## Danio rerio rpl24 (Large ribosomal subunit protein eL24) [Q8JGR4]

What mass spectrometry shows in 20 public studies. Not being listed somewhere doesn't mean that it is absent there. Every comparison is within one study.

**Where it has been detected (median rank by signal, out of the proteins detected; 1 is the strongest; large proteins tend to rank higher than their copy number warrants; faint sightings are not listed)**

• PAC2 cells	rank 74 of 6400 (1 study)
• larval trunk	rank 140 of 5700 (1 study)
• endothelial cells	rank 120 of 2000 (1 study)
• embryo	rank 230 of 2700 (4 studies, 150 to 410)
• retina	rank 190 of 1300 (1 study)
• liver	rank 360 of 3000 (2 studies, 250 to 470)
• brain	rank 300 of 800 (1 study)
• atrium	rank 950 of 5300 (1 study)
• larva	rank 520 of 1300 (3 studies, 130 to 620)
• sperm	rank 1000 of 4700 (1 study)
• ventricle	rank 1100 of 5000 (1 study)
• heart	rank 540 of 1200 (1 study)
• eye	rank 970 of 2700 (1 study)
• testis	rank 750 of 1100 (1 study)

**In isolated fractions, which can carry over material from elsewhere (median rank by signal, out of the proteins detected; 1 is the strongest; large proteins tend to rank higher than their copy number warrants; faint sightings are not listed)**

• lens, cortex	rank 140 of 1600 (1 study)
• lens, nucleus	rank 220 of 1500 (1 study)

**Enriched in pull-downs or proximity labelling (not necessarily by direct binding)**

• fully decellularized vs native whole ventricles [ventricles of adult zebrafish hearts]: 1.7× (n=3)